cheA, Chemotaxis protein CheA, Bacillus subtilis

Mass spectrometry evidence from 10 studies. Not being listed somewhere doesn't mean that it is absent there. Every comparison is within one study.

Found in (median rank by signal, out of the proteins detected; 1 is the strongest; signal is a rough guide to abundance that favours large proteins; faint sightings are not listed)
• pellicle biofilm [#380 of 2500 (1 study)]
• cultured cells [#470 of 1700 (8 studies, middle half 350 to 680)]
• spores [#810 of 1800 (1 study)]

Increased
• Bacillus subtilis 168 cells grown in LB; transition phase vs late exponential phase, wild type: 1.9x (n=4)

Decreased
• Bacillus subtilis PY79 cells with clean deletion of rsbRA-rsbS and all other stressosome components; 3% ethanol (60 min) vs untreated, in stressosome deletion strain: 2x (n=3)
• Bacillus subtilis PY79 cells with stop codons in rsbRA and rsbS and deletion of other stressosome components; 3% ethanol (60 min) vs untreated, in rsbRA/rsbS stop-codon strain: 1.8x (n=3)
• Bacillus subtilis cultures grown in LB medium at 37 °C; ymcA deletion vs wild type, 60 min after shift to 54 °C: 3.1x (n=3)
• Bacillus subtilis 168 cells grown in LB; ymcA deletion vs wild type, late exponential phase: 2.2x (n=4)
• pellicle biofilm of Bacillus subtilis NCIB 3610; 20 h vs 8 h of biofilm growth: 3.1x (n=3)
• pellicle biofilm of Bacillus subtilis NCIB 3610; 32 h vs 8 h of biofilm growth: 3.8x (n=3)